**DYRK1B – Dual specificity tyrosine phosphorylation regulated kinase 1B, Canis lupus**

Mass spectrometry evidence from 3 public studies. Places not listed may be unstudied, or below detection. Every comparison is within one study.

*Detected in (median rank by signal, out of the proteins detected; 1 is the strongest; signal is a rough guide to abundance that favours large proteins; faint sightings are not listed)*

• mammary tumor — #540 of 2000 (1 study)

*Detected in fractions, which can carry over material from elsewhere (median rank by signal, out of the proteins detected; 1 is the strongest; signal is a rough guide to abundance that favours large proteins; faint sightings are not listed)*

• jejunum, mucus — #420 of 3500 (1 study)
• distal colon, mucus — #480 of 3600 (1 study)
• duodenum, mucus — #500 of 3300 (1 study)
• cecum, mucus — #480 of 2700 (1 study)
• ileum, mucus — #540 of 3100 (1 study)
• proximal colon, mucus — #590 of 3200 (1 study)

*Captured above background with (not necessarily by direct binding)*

• streptavidin pull-downs of APEX2 proximity-labelled proteins from MDCK-II cells; Pals1-APEX2-EGFP (0 min) vs NES-APEX2 control: 2.6x (n=4)